**Lipids of the whole mouse eye (positive-ion lipidomics) [1-218 of 437]**

Whole eyes from adult male C57BL/6J mice were extracted with methanol and chloroform and analysed by reversed-phase LC-MS/MS in positive ion mode, with lipids annotated by MS-DIAL 4. Positive mode favours choline-containing lipids, glycerolipids and acylcarnitines. The whole eye combines retina, lens, cornea and other ocular tissues.

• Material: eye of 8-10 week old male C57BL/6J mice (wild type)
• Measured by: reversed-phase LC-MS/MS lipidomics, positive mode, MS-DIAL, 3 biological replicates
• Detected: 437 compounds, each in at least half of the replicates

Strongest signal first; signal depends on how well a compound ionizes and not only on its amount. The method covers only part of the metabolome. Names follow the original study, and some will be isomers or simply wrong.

• PC 16:0_18:1
• PC 16:0_16:0
• PC 16:0_22:6
• PC 18:0_22:6
• PC 18:0_18:1
• PC 16:0_18:2
• PE 16:0_22:6
• PC 22:6_22:6
• PC 16:0_20:4
• PE 22:6_22:6
• PC 16:0_18:0
• PC 18:0_20:4
• PC 16:0_16:1
• SM 18:1;O2/16:0
• PC 18:1_18:1
• PC 14:0_16:0
• PC 22:6_34:6
• PE 18:0_20:4
• PC 18:0_18:2
• PS 18:0_22:6
• PI 38:4
• PE P-16:0/22:6
• LPC 16:0
• PC 16:0_22:5
• PC 18:1_22:6
• PS 22:6_22:6
• PE 18:1_22:6
• PE P-16:0/20:4
• SM 18:1;O2/24:0
• PE P-18:0/22:6
• PE P-18:1/18:1
• CAR 18:1
• PC 32:0
• PC 18:1_18:2
• HexCer 18:1;O2/24:0
• PC 38:6
• PC O-38:7
• PE P-18:0/20:4
• PC 34:0
• TG 16:0_18:1_18:2
• PE P-16:0/18:1
• PC 40:6
• LPC 18:0
• TG 16:0_18:1_18:1
• SM 18:1;O2/24:1
• PC 36:1
• TG 16:0_16:1_18:1
• PC 34:5_22:6
• PE 18:1_18:1
• TG 16:0_16:0_18:1
• CAR 18:0
• SM 38:1;O2
• PE P-16:0/22:5
• PC 18:2_22:6
• CAR 16:0
• HexCer 18:1;O2/24:0;O
• CAR 20:4
• PC 22:6_32:6
• PE 18:1_20:4
• PI 36:4
• PE 16:0_18:1
• PE 18:0_18:1
• DG 18:0_20:4
• PS 44:9
• PS 18:0_20:4
• PC 18:1_20:2
• PE 16:0_20:4
• PE 16:0_18:2
• PC 15:0_16:0
• SM 18:1;O2/22:0
• TG 16:1_18:1_18:2
• PC 42:10
• SM 34:1;O2
• PC O-34:2
• TG 18:1_18:1_18:2
• PS 18:1_18:1
• PE P-18:0/18:1
• PC 18:0_22:5
• PE P-18:1/22:6
• TG 18:0_18:1_18:2
• PI 38:5
• LPE 18:0
• PE 18:0_18:2
• PC 36:4
• PS 22:5_22:6
• PC 36:2
• TG 16:0_16:1_18:2
• PC 22:6_36:6
• PC 54:11
• PC 18:0_20:3
• PC 38:4
• PC O-32:1
• PE 18:2_22:6
• PC 16:1_16:1
• PC 30:0
• LPE 22:6
• PC 34:2
• PC O-34:1
• TG 18:1_18:2_18:2
• DG 16:0_20:4
• SM 42:1;O2
• SM 44:1;O2
• PC 38:7
• PC 36:5
• PC 46:12
• TG 16:0_16:0_16:1
• SM 42:3;O2
• PC 14:0_16:1
• PC 18:2_18:2
• TG 14:0_16:0_18:0
• PS 40:4
• PE 44:12
• PE P-16:0/22:4
• HexCer 18:1;O2/22:0
• PC 33:1
• Cholesterol
• SM 36:2;O2
• CAR 16:1
• CAR 22:6
• PG 16:0_18:1
• PS 44:8
• TG 16:0_18:1_22:6
• HexCer 18:1;O2/24:1
• SM 34:0;O2
• PS 34:1
• LPE 18:1
• HexCer 18:1;O2/20:0
• TG 14:0_16:1_18:1
• PE 38:6
• PE 38:3
• LPE 16:0
• PC O-36:5
• PE P-16:0/24:5
• DG 18:0_18:1
• PE 18:0_22:4
• LPC 22:6
• LPC 18:1
• PE 18:0_22:5
• PE 40:6
• PE P-18:0/20:1
• DG 16:0_22:6
• PC 35:1
• PC 14:0_14:0
• PE 18:1_18:2
• CAR 18:2
• TG 16:0_16:0_22:6
• PE P-18:0/22:4
• HexCer 18:1;O2/22:0;O
• LPC 18:2
• CAR 20:1
• PC 38:2
• PC 33:0
• PC 16:1_18:2
• PI 38:6
• PE 42:9
• PC 60:11
• TG 16:0_18:0_18:1
• PC 39:6
• PC 56:11
• DG 16:0_18:1
• HexCer 18:1;O2/16:0
• CE 18:2
• SM 42:2;O2
• PE 38:4
• Cer 18:1;O2/24:0
• PI 40:6
• PC 34:3
• CAR 14:0
• Cer 18:1;O2/24:1
• PC 18:0_20:2
• PC 50:6
• SM 34:2;O2
• PC O-32:0
• PE P-18:0/22:5
• PC 38:1
• PC 40:7
• PE 42:8
• PC 42:6
• PS 38:3
• PC 42:8
• PE P-18:1/22:5
• PC 38:3
• LPE O-18:2
• TG 16:0_22:6_22:6
• PC 38:5
• TG 16:0_18:2_22:6
• DG 16:0_18:0
• PC 42:1
• PC 48:6
• SM 34:1;O3
• CAR 20:3
• LPE 20:4
• PC 40:4
• HexCer 18:1;O2/18:0
• PE 42:7
• PE P-18:1/16:1
• SM 44:2;O2
• SM 40:2;O2
• DG 16:0_16:0
• PC 35:2
• TG 16:0_18:1_20:1
• PC O-40:9
• PE O-40:10
• TG 16:0_18:1_22:5
• PE P-16:0/20:5
• TG 16:0_16:0_16:0
• PI 34:0
• PC 36:6
• PC 18:0_18:0
• PE P-18:1/20:5
• PS 40:7
• PS 44:12
• PC O-34:3
• TG 14:0_16:0_16:0
• PC 40:1
• Cer 18:1;O2/18:0
• PE P-18:0/20:3
• PE O-36:5

Phosphatidylcholines dominate, and docosahexaenoyl species such as PC 16:0_22:6 and PC 22:6_22:6 are prominent. PC 22:6_34:6 carries a very-long-chain polyunsaturated acyl group of the kind made by ELOVL4 in photoreceptors.